PH and SEC7 domain-containing protein 4 (Psd4) in Mus musculus

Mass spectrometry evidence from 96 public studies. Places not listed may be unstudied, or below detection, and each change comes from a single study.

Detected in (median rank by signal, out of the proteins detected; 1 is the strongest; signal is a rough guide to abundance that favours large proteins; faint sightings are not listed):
• γδT17 cells | no. 1400 of 6100 (1 study)
• subcutaneous white adipose tissue | no. 1400 of 6100 (1 study)
• bone marrow inflammatory monocytes | no. 1800 of 6700 (1 study)
• intestinal epithelial cells | no. 1900 of 7300 (1 study)
• fetal liver HSPCs | no. 1400 of 3800 (1 study)
• large intestine | no. 1900 of 7300 (1 study)
• naive CD8+ T cells | no. 1600 of 4700 (2 studies, 1500 to 1700)
• naive CD4+ T cells | no. 1500 of 4200 (2 studies, 1300 to 1800)
• Th2 cells | no. 2000 of 7200 (2 studies, 1700 to 2400)
• bone marrow neutrophils | no. 1600 of 4200 (1 study)
• cytotoxic T cells | no. 2000 of 6600 (5 studies, 1800 to 2400)
• B cells | no. 2100 of 6800 (2 studies, 2000 to 2200)
• stomach | no. 2200 of 7100 (1 study)
• lung neutrophils | no. 1800 of 4200 (1 study)
• activated splenocytes | no. 2000 of 5000 (1 study)
• natural killer cells | no. 2000 of 4600 (2 studies)
• blood progenitor cells | no. 2800 of 8300 (1 study)
• T cells | no. 2400 of 6100 (3 studies, 2100 to 2500)
• bone marrow-derived macrophages | no. 2600 of 6300 (6 studies, 1800 to 3600)
• lymph node T cells | no. 2800 of 7000 (1 study)
• mast cells | no. 2700 of 6600 (1 study)
• Hoxb8-derived neutrophils | no. 2100 of 3900 (1 study)
• CD4+ T cells | no. 2900 of 7100 (7 studies, 2200 to 3500)
• bone marrow | no. 3000 of 7600 (2 studies, 940 to 5100)
• small intestine | no. 2500 of 5200 (1 study)
• Th17 cells | no. 2700 of 6000 (1 study)
• induced regulatory T cells | no. 2200 of 3800 (1 study)
• CD8+ T cells | no. 2900 of 6600 (13 studies, middle half 2300 to 3100)
• spleen B cells | no. 2800 of 5900 (2 studies, 2300 to 3200)
• immortalized bone marrow-derived macrophages | no. 2500 of 4800 (2 studies, 2300 to 2700)
• spinal cord macrophages | no. 3400 of 8400 (1 study)
• MH22a cells | no. 2900 of 6300 (1 study)
• activated CD4+ T cells | no. 2500 of 4600 (2 studies, 2400 to 2700)
• bone marrow-derived dendritic cells | no. 2100 of 3200 (1 study)
• Hoxb8-derived macrophages | no. 2700 of 5100 (2 studies, 2600 to 2800)
• J774A.1 cells | no. 2900 of 5900 (1 study)
• activated B cells | no. 3500 of 7800 (2 studies, 3400 to 3500)
• AML cells | no. 3000 of 5600 (1 study)
• femur | no. 3100 of 6200 (1 study)
• Hoxb8 progenitor cells | no. 2800 of 4800 (1 study)
• pelvis | no. 3100 of 6100 (1 study)
• marginal zone B cells | no. 2900 of 4900 (1 study)
• splenic marginal zone B cells | no. 2900 of 4900 (1 study)
• T-cell blasts | no. 2600 of 4100 (1 study)
• blood myeloid cells | no. 3200 of 6000 (1 study)
• blood basophils | no. 2500 of 3700 (1 study)
• spleen | no. 3600 of 7400 (8 studies, middle half 2600 to 4300)
• BMA3.1A7 cells | no. 3300 of 5500 (1 study)
• forearm bone | no. 3800 of 6400 (1 study)
• microglia | no. 3700 of 6200 (2 studies, 2700 to 4800)
• N9 microglia | no. 3800 of 6300 (1 study)
• preosteoclasts | no. 3600 of 5600 (1 study)
• thymus | no. 4400 of 7900 (2 studies, 4300 to 4400)
• MutuDC cells | no. 4000 of 6400 (1 study)
• IMG microglial cells | no. 4700 of 7700 (2 studies, 4100 to 5200)
• hematopoietic progenitor cells | no. 4400 of 6600 (1 study)
• ML-1 cells | no. 4700 of 7000 (1 study)
• brain | no. 5100 of 7400 (1 study)

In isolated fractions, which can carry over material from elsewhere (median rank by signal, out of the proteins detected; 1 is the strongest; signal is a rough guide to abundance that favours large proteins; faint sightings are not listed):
• striatum, synaptosomes | no. 2200 of 7800 (1 study)

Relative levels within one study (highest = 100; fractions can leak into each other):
• subcutaneous white adipose tissue 100, spleen 77, bone marrow 61, lung 59, down to brain 8

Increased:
• leukemia with heterozygous mutant IL7R vs control pro/pre-B cells, in sorted CD45-intermediate B220-intermediate IgM-negative pro- and pre-B cell precursors from bone marrow of mice: 1.8x (n=3)
• DSS colitis day 10 vs healthy, in decellularized extracellular matrix of colon from mice: 2.4x (n=5)
• day 4 neutrophils vs day 0 progenitors, control cells, in neutrophils differentiated from mouse Hoxb8 cells for 4 days vs mouse Hoxb8 cell-derived progenitors, before differentiation: 1.7x (n=3)
• imiquimod with vehicle gel vs vehicle gel only, in back skin of adult mice: 2.2x (n=6)
• 4 weeks vs 1 week of age, in spleen of C57BL/6J mice: 2x (n=10)

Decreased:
• LPS + IL-4 stimulation vs naive, in primary B cells from mouse lymph nodes, activated in culture: 1.9x (n=3)
• activated vs naive, in primary B cells from mouse lymph nodes: 3.8x (n=3)
• anti-CD40 + IL-4 (40 h) vs naive, in B cells purified from lymph nodes of adult C57BL/6 mice: 1.7x (n=3)
• anti-IgM (40 h) vs naive, in B cells purified from lymph nodes of adult C57BL/6 mice: 1.7x (n=3)
• anti-IgM + anti-CD40 (40 h) vs naive, in B cells purified from lymph nodes of adult C57BL/6 mice: 2.1x (n=3)
• anti-IgM + anti-CD40 + IL-4 (40 h) vs naive, in B cells purified from lymph nodes of adult C57BL/6 mice: 1.9x (n=3)
• anti-IgM + IL-4 (40 h) vs naive, in B cells purified from lymph nodes of adult C57BL/6 mice: 1.6x (n=3)
• Cideb ASO vs control ASO, both on CDAHFD, in liver of mice fed a choline-deficient, L-amino acid-defined, high-fat diet: 2.3x (n=6)
• IL-4 vs untreated, in cultured primary mouse mast cells: 1.6x (n=4)
• IgE and IL-4 vs untreated, in cultured primary mouse mast cells: 1.9x (n=4)
• IL-4 and IL-33 vs untreated, in cultured primary mouse mast cells: 1.5x (n=4)
• IgE, IL-4 and IL-33 vs untreated, in cultured primary mouse mast cells: 1.6x (n=4)
• tirapazamine-resistant subline (kept in 5 µM tirapazamine) vs parental line, in mouse MH22a hepatoma cells: 1.4x (n=3)

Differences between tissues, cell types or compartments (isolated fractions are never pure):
• pDC vs cDC2, in Mus musculus: 1.5x lower (n=4)
• TIS vs parental cell lysate, in Mus musculus T-cell blasts: 7.1x higher (n=3)
• exosomes vs parental cell lysate, in Mus musculus T-cell blasts: 2.7x higher (n=3)

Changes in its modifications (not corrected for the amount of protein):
• S435 phosphorylation (Q8BLR5): ruxolitinib and EPO vs EPO alone, wild-type JAK2, in mouse Ba/F3 pro-B cells expressing JAK2: 1.8x lower (n=4)
• S458 phosphorylation (Q8BLR5): Ybx1 shRNA knockdown vs non-targeting shRNA, in mouse Ba/F3 pro-B cells expressing JAK2 V617F: 1.5x higher (n=4)
• S968 phosphorylation (Q8BLR5): Ybx1 shRNA knockdown vs non-targeting shRNA, in mouse Ba/F3 pro-B cells expressing JAK2 V617F: 2.3x higher (n=4)